**Sus scrofa TMEM165 GDT1 family protein**

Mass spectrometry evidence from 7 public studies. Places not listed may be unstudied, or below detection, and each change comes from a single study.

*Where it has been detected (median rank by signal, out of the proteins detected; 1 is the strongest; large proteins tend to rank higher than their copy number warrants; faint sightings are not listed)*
• anterior pituitary cells — rank 1400 of 6400 (1 study)
• IPEC-J2 cells — rank 920 of 2000 (1 study)
• stomach fundus — rank 1500 of 2400 (1 study)
• IPEC-J2 cells (Sus scrofa with Salmonella enterica) — rank 1400 of 2100 (1 study)
• cecum — rank 1900 of 3500 (1 study)
• granulosa cells — rank 1800 of 3100 (1 study)
• stomach pylorus — rank 1800 of 3000 (1 study)
• endometrium — rank 2400 of 5100 (1 study)
• distal colon — rank 2200 of 3200 (1 study)
• pancreatic ductal organoids — rank 5400 of 8300 (1 study)

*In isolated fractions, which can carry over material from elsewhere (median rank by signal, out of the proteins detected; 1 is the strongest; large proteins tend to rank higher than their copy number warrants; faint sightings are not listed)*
• gastric parietal cells, stimulation-associated vesicles — rank 340 of 2400 (1 study)